# Staphylococcus aureus folC – tetrahydrofolate synthase

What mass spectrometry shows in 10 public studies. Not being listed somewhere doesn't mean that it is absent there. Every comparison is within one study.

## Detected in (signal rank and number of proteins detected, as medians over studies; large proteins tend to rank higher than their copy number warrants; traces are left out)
• cultured cells | no. 760 of 1400 (8 studies, middle half 640 to 850)

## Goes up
• Staphylococcus aureus JE2 (MRSA) cultures grown on agar; growth in milk vs growth on bovine serum: 9.6× (n=5)

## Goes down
• S. aureus Newman cultured in TSB; crizotinib (0.5x MIC, 1 h) vs untreated: 1.6× (n=3)
• Staphylococcus aureus USA300 Lac (JE2) cells; 6 µM L15 (5 h) vs DMSO: 1.8× (n=4)
• cells of Staphylococcus aureus USA300 LAC grown in TSB; 16 h vs 3 h of growth: 2.1× (n=4)
• Staphylococcus aureus USA300 JE2 cultures in BHI broth; cefazolin (16 µg/mL) vs untreated: 1.7× (n=3)
• Staphylococcus aureus JE2 (MRSA) cultures grown on agar; growth on bovine serum vs growth on BHI: 6.3× (n=5)

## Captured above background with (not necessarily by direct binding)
• probe-labelled proteins enriched from live Staphylococcus aureus USA300 TnpdxS cells; PL10 probe enrichment vs DMSO: 3.2× (n=3)